Lpl – Lipoprotein lipase, Rattus norvegicus

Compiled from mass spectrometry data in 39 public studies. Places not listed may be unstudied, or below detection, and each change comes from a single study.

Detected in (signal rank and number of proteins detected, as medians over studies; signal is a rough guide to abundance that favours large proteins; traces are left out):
  NR8383 cells; #440 of 3700 (2 studies, 260 to 620)
  NR8383 macrophages; #290 of 1300 (1 study)
  cultured neuronal cells; #720 of 6300 (1 study)
  right atrium; #990 of 5700 (1 study)
  biotube graft; #560 of 1600 (1 study)
  left ventricle; #1000 of 5400 (1 study)
  left atrium; #1100 of 5600 (1 study)
  right ventricle; #1100 of 5300 (1 study)
  bronchoalveolar lavage fluid; #540 of 1100 (1 study)
  heart; #1200 of 4200 (9 studies, middle half 950 to 1500)
  PC12 cells; #1100 of 2700 (2 studies, 760 to 1300)
  heart left ventricle; #1200 of 3300 (4 studies, 610 to 1900)
  heart ventricle; #1100 of 2100 (1 study)
  urine; #1000 of 1900 (1 study)
  cardiomyocyte-neuron co-culture; #1300 of 2500 (1 study)
  neurointermediate lobe of pituitary; #2400 of 7400 (2 studies, 1800 to 3000)
  atrial cardiomyocytes; #2000 of 4400 (1 study)
  cardiomyocytes; #2400 of 4700 (2 studies, 2200 to 2500)
  glomerulus; #2900 of 6200 (1 study)
  INS-1E cells; #6800 of 10000 (1 study)

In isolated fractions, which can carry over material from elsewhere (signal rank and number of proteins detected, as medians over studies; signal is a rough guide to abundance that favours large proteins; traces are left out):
  cultured neuronal cells, culture medium; #81 of 2900 (1 study)
  NR8383 macrophages, culture medium; #37 of 540 (1 study)
  NR8383 cells, culture medium; #34 of 450 (1 study)
  PC12 cells, culture medium; #120 of 1600 (2 studies, 57 to 180)
  right ventricle, mitochondria; #630 of 2500 (1 study)

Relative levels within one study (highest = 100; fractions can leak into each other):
  microvascular fragment spheroids 100, tumor cell spheroids 12, angiotumoroids 6

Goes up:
  1.5 mg/m3 NM-401 MWCNT vs unexposed, 30 days after exposure [bronchoalveolar lavage fluid of adult female Sprague Dawley rats]: 18-fold (n=2)
  VAMP7 knockout vs wild type [secreted proteins in the culture medium of rat PC12 cells]: 5.6-fold (n=3)
  3D spheroid culture vs 2D monolayer culture [primary cells from DMBA-induced mammary tumours of female Wistar rats, expanded in culture]: 2.7-fold (n=5)

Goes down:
  angiotumoroid (tumor cells plus microvascular fragments) vs microvascular fragment spheroid [angiotumoroids of primary rat breast tumor cells co-cultured with adipose-derived microvascular fragments in low-attachment culture vs spheroids of rat adipose-derived microvascular fragments grown in low-attachment culture]: 16-fold (n=4)
  thapsigargin 200 nM (16 h) vs untreated [rat INS-1E insulinoma cells]: 1.4-fold (n=2)
  thapsigargin 200 nM (24 h) vs untreated [rat INS-1E insulinoma cells]: 1.4-fold (n=2)
  Tbx18 transduction vs GFP transduction [neonatal rat ventricular myocytes in culture]: 1.5-fold (n=5)
  iE-DAP with CDX vs iE-DAP alone [rat alveolar macrophage NR8383 cells]: 1.8-fold (n=4)

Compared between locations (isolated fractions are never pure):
  cardiac fibroblasts vs cardiomyocytes [Rattus norvegicus]: 3.5-fold higher (n=3)
  nucleus vs total lysate [Rattus norvegicus INS-1E cells]: 3.1-fold higher (n=3)